Title: BPIFB1, BPI fold-containing family B member 1, Bos taurus

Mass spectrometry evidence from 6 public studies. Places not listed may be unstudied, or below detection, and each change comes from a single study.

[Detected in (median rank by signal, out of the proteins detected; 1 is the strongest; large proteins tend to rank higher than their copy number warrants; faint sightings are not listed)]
embryo [rank 420 of 1700 (1 study)]
blood serum [rank 240 of 400 (1 study)]
submandibular gland [rank 1600 of 3100 (1 study)]

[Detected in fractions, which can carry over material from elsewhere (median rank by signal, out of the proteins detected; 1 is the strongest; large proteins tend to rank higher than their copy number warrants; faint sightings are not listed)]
uterine fluid, extracellular vesicles [rank 110 of 1600 (2 studies, 14 to 200)]

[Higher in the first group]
pools of 4 in vivo-developed embryos from Holstein donor cows | blastocyst vs 8-12 cell stage | 4.1x (n=4)

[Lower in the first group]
small extracellular vesicles isolated by ultracentrifugation from foetal bovine serum | heat inactivation after EV depletion vs no heat inactivation | 1.6x (n=3)
small extracellular vesicles isolated by ultracentrifugation from foetal bovine serum | heat inactivation after EV depletion vs heat inactivation before EV depletion | 1.9x (n=3)